**Protein yippee (Ype) in Drosophila melanogaster**

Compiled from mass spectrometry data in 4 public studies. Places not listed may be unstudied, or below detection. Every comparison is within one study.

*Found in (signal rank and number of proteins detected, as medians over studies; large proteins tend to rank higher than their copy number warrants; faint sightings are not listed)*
- prepupa [#4000 of 6900 (1 study)]

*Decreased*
- P. entomophila infection (16 h) vs uninfected — dissected guts of adult male Drosophila melanogaster — 1.9× (n=5)
- P. entomophila infection (16 h) vs uninfected — dissected guts of adult female Drosophila melanogaster — 2.1× (n=5)
- Fl(2)d knockdown vs lacZ control knockdown — Drosophila S2R+ cells — quantified only in lacZ control (n=4)

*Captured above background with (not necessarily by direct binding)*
- hangover-FLAG anti-FLAG IP vs untagged control anti-FLAG IP — nuclear extracts of Drosophila S2 cells — quantified only in hangover-FLAG IP (n=3)
- hangover-GFP anti-GFP IP vs untagged control anti-GFP IP — nuclear extracts of Drosophila S2 cells — quantified only in hangover-GFP IP (n=3)